**Aspartate aminotransferase (TCDM_00869) in Trypanosoma cruzi**

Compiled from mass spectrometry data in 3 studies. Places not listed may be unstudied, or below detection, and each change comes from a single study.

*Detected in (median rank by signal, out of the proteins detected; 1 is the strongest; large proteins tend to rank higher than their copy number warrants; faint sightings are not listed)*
cultured cells [#70 of 3200 (3 studies, 24 to 380)]
cultured cells [#220 of 1900 (1 study)]

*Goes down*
metacyclic trypomastigotes vs epimastigotes [Trypanosoma cruzi Sylvio X10 metacyclic trypomastigotes purified from culture vs Trypanosoma cruzi Sylvio X10 epimastigotes from axenic culture]: 2.1-fold (n=4)
amastigotes vs epimastigotes [Trypanosoma cruzi Sylvio X10 amastigotes purified from infected H9-C2 cardiomyocyte cultures vs Trypanosoma cruzi Sylvio X10 epimastigotes from axenic culture]: 5.8-fold (n=4)
cell-derived trypomastigotes vs epimastigotes [Trypanosoma cruzi Sylvio X10 cell culture-derived trypomastigotes from infected H9-C2 cardiomyocyte cultures vs Trypanosoma cruzi Sylvio X10 epimastigotes from axenic culture]: 3.2-fold (n=4)